## Bos taurus C1QBP Complement component 1 Q subcomponent-binding protein, mitochondrial

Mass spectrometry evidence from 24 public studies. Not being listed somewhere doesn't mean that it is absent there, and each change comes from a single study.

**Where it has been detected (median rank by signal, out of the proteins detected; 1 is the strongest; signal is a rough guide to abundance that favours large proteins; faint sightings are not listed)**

rumen wall  rank 57 of 560 (1 study)
8-12 cell embryo  rank 170 of 1600 (1 study)
4-6 cell embryo  rank 180 of 1600 (1 study)
blastocyst  rank 230 of 2200 (2 studies, 140 to 330)
embryo  rank 210 of 1700 (1 study)
testis  rank 390 of 4400 (1 study)
cumulus cells  rank 280 of 2100 (1 study)
liver  rank 180 of 720 (1 study)
granulosa cells  rank 490 of 4100 (1 study)
soft palate epithelial cells (Bos taurus with Foot-and-mouth disease virus)  rank 410 of 2400 (1 study)
myoblasts  rank 590 of 4800 (1 study)
kidney  rank 680 of 5200 (1 study)
corpus luteum  rank 440 of 1700 (1 study)
peripheral blood lymphocytes  rank 610 of 1900 (1 study)
arcuate nucleus  rank 1100 of 4300 (1 study)
rumen epithelium  rank 1100 of 3000 (1 study)
sperm  rank 950 of 1700 (3 studies, 780 to 1400)
cerebral cortex  rank 800 of 1200 (1 study)
submandibular gland  rank 1500 of 3100 (1 study)
endometrial epithelial cells  rank 1100 of 1700 (1 study)
anterior pituitary  rank 1700 of 3800 (1 study)
MDBK cells (Bos taurus with Caprine alphaherpesvirus 1)  rank 1900 of 3100 (1 study)
MDBK cells  rank 2000 of 3100 (1 study)

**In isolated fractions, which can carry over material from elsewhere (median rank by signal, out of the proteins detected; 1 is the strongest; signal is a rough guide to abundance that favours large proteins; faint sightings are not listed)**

heart, mitochondria  rank 130 of 3500 (1 study)
rod outer segments, membranes  rank 840 of 2900 (1 study)

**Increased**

corpus luteum of German Fleckvieh dairy cows; pregnancy month 1-2 vs estrous cycle day 8-12: 2.1× (n=8)